RPL22C – Large ribosomal subunit protein eL22y in Arabidopsis thaliana

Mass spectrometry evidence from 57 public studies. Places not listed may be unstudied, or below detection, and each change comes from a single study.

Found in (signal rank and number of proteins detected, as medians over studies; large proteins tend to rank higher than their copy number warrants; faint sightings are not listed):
- mature pollen: rank 21 of 3700 (1 study)
- cultured cells: rank 140 of 3500 (3 studies, 140 to 590)
- root: rank 220 of 4800 (5 studies, 90 to 370)
- shoot: rank 240 of 4400 (3 studies, 160 to 330)
- cell suspension culture: rank 340 of 4800 (1 study)
- embryo: rank 220 of 1900 (1 study)
- seed: rank 440 of 4600 (2 studies, 370 to 500)
- rosette: rank 330 of 2500 (3 studies, 100 to 400)
- seedling: rank 500 of 3900 (18 studies, middle half 400 to 1000)
- whole plant: rank 720 of 4600 (5 studies, 170 to 920)
- leaf: rank 650 of 2600 (13 studies, middle half 440 to 920)

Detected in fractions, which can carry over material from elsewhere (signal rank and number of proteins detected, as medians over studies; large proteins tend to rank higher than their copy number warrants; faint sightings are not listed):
- inflorescence, nuclei-enriched extract: rank 190 of 3200 (1 study)
- cell suspension culture, soluble fraction: rank 330 of 6000 (1 study)
- leaf, thylakoid membranes: rank 350 of 2000 (1 study)
- leaf, membranes: rank 480 of 2600 (1 study)
- root, plasma membrane: rank 830 of 4800 (1 study)
- chloroplasts: rank 730 of 3700 (1 study)

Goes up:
- Arabidopsis thaliana suspension cell cultures; phosphate vs phosphate-starved: 1.6x (n=4)
- rosette leaves of Arabidopsis thaliana Col-0 plants; combined high light and chilling stress (72 h) vs control conditions, in Col-0: 1.8x (n=3)
- leaves of hydroponically grown Arabidopsis thaliana plants carrying dexamethasone-inducible HvCKX2 (DEX:CKX); cold (5 °C, 7 days) at low light vs 20 °C at standard light, both with dexamethasone: 2.7x
- seeds of Arabidopsis thaliana Col-0; 72 h vs 48 h after imbibition: 1.8x (n=3)
- seedlings of Arabidopsis thaliana Col-0; gun1-101 clpc1 double mutant (20 days) vs wild type (11 days): 1.6x (n=3)

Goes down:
- seedlings of Arabidopsis thaliana Col-0; 150 mM NaCl for 2 days vs untreated, in Col-0: 1.6x (n=3)